## Carboxyl-terminal PDZ ligand of neuronal nitric oxide synthase protein (Nos1ap) in Mus musculus

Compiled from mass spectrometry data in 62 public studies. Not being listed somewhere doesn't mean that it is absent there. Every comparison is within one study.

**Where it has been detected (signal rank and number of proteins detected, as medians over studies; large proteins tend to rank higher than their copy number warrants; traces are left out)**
podocytes; no. 1400 of 5500 (2 studies, 1400 to 1500)
glomeruli; no. 2100 of 9700 (1 study)
kidney glomerulus; no. 2700 of 8800 (1 study)
thoracic aorta; no. 3300 of 7900 (1 study)
glomerulus; no. 2700 of 5300 (2 studies, 2100 to 3300)
kidney tubules; no. 3100 of 6100 (2 studies, 2900 to 3200)
cerebellum; no. 3300 of 6700 (4 studies, 2300 to 4500)
hippocampus; no. 3200 of 5900 (8 studies, middle half 2900 to 3700)
kidney; no. 3600 of 6000 (7 studies, 3200 to 5100)
prefrontal cortex; no. 3400 of 5100 (1 study)
cerebral cortex; no. 4300 of 7600 (2 studies, 4200 to 4300)
liver; no. 4000 of 6200 (11 studies, middle half 3400 to 5300)
small intestine; no. 4200 of 6900 (1 study)
cortical neurons; no. 4800 of 8600 (1 study)
brain; no. 4400 of 6800 (6 studies, 2800 to 5200)
thalamus; no. 5100 of 8800 (1 study)
MH22a cells; no. 4300 of 6300 (1 study)
primary neurons; no. 5300 of 9200 (1 study)
striatum; no. 5300 of 8800 (1 study)
visceral adipose tissue; no. 5400 of 8700 (1 study)
stomach; no. 4900 of 7100 (1 study)
lung; no. 5100 of 7400 (2 studies, 3400 to 6800)
subcutaneous adipose tissue; no. 5800 of 8700 (1 study)

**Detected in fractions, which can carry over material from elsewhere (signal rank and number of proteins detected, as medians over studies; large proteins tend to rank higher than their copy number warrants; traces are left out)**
liver, extracellular matrix; no. 700 of 2800 (1 study)

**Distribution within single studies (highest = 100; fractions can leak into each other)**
podocytes 100, glomerular endothelial cells 15
fractions of neural stem cells: nucleus 100, whole 32, cytosol 25
cerebellum 100, hippocampus 94, olfactory bulb 70, frontal cortex 53, down to tectum 31

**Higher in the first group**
4 weeks vs 1 week of age, in brain of C57BL/6J mice: 1.5× (n=9)
hepatocyte Tsc1 knockout with RagA GTP vs wild type, in livers of adult female mice after 24 h fasting: 1.7× (n=4)
32 °C vs 37 °C, both in 350 mOsm/l medium, in quiescent primary lung fibroblasts from mice, grown to confluence in culture: 1.6× (n=2)

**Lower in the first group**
Compound 27 Elovl1 inhibitor (7 days) vs vehicle, in membrane fraction of bone marrow cells from INR leukemic mice co-cultured with bone marrow endothelial cells: 2.9× (n=3)
wild-type Citrobacter rodentium infection vs uninfected, in intestinal epithelial cells isolated from the colon of mice: 1.3× (n=2)
liver-specific Lonp1 knockout vs wild type, in liver of mice: 1.6× (n=3)

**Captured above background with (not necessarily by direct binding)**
PSD95 intrabody-TurboID vs control TurboID, wild-type mice, 1 month, in biotinylated proteins captured from hippocampal CA1 pyramidal neurons of mice: 2.8× (n=4)
PSD95 intrabody-TurboID vs control TurboID, AppNL-G-F mice, 1 month, in biotinylated proteins captured from hippocampal CA1 pyramidal neurons of mice: 2.5× (n=4)
PSD95-TurboID in stratum oriens vs control TurboID, in biotinylated proteins captured from hippocampal CA1 of mice: 3.1× (n=4)
PSD95-TurboID in stratum radiatum vs control TurboID, in biotinylated proteins captured from hippocampal CA1 of mice: 3.7× (n=4)
PSD95 intrabody-TurboID vs control TurboID, in biotinylated proteins captured from hippocampal CA1 pyramidal neurons of mice: 2.8× (n=4)
anti-α1 IP vs anti-Gria2/3 control IP, in immunoprecipitates from mouse hippocampus extract: 2.6× (n=4)
Anxa1-Cre APEX2 pull-down vs Cre-negative control, Lrrk2 G2019S vehicle, in streptavidin pull-downs of APEX2-biotinylated proteins from the substantia nigra pars compacta of adult mice with Anxa1-Cre-targeted dopamine neurons: quantified only in G2019S vehicle (n=3)

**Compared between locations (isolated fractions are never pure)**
cerebellum vs frontal cortex, in Mus musculus: 1.8× higher (n=8)
liver vs brain, in Mus musculus: 1.6× lower (n=2)
nucleus vs whole cell input, in mouse neural stem cells: 2.9× higher (n=4)
nucleus vs cytosol, in mouse neural stem cells: 3.8× higher (n=4)
podocytes vs endothelial cells, in Mus musculus: 6.8× higher (n=5)

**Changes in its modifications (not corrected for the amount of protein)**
S183 and/or S187 phosphorylation (Q9D3A8): 32 °C vs 37 °C, both in 350 mOsm/l medium, in quiescent primary lung fibroblasts from mice, grown to confluence in culture: 1.5× higher (n=2)
S187 phosphorylation (Q9D3A8): HBSS starvation (1 h) vs fed DMEM, in ULK1-re-expressing cells, in ULK1/ULK2 double knockout mouse embryonic fibroblasts: 1.7× lower (n=5)
S190 phosphorylation (Q9D3A8): 32 °C vs 37 °C, both in 350 mOsm/l medium, in quiescent primary lung fibroblasts from mice, grown to confluence in culture: 1.6× higher (n=2)
S262 phosphorylation (Q9D3A8): HBSS starvation (1 h) vs fed DMEM, in ULK1-re-expressing cells, in ULK1/ULK2 double knockout mouse embryonic fibroblasts: 1.7× lower (n=5)
S367 phosphorylation (Q9D3A8): pilocarpine-induced status epilepticus vs mock treatment, both 4 h after, diazepam given to both, in hippocampus of adult male C57BL/6N mice: 1.4× lower (n=4)
S367 and/or S370 phosphorylation (Q9D3A8): CIDD-0150612 vs vehicle, both on a high-fat diet with insulin challenge, in liver of mice: 2× higher (n=9)